**NET2D (Protein NETWORKED 2D), Arabidopsis thaliana**

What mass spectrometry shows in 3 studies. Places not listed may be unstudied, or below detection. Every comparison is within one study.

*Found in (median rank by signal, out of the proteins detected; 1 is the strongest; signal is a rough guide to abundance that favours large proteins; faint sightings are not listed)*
* seedling | #3600 of 5400 (2 studies, 3500 to 3800)
* whole plant | #6100 of 10000 (1 study)

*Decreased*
* 24 h white light vs 0 h (etiolated) — whole seedlings of Arabidopsis thaliana Col-0 grown 3 days in the dark — 1.8× (n=3)
* 48 h white light vs 0 h (etiolated) — whole seedlings of Arabidopsis thaliana Col-0 grown 3 days in the dark — 2.7× (n=3)
* 72 h white light vs 0 h (etiolated) — whole seedlings of Arabidopsis thaliana Col-0 grown 3 days in the dark — 2.4× (n=3)
* 96 h white light vs 0 h (etiolated) — whole seedlings of Arabidopsis thaliana Col-0 grown 3 days in the dark — 1.8× (n=3)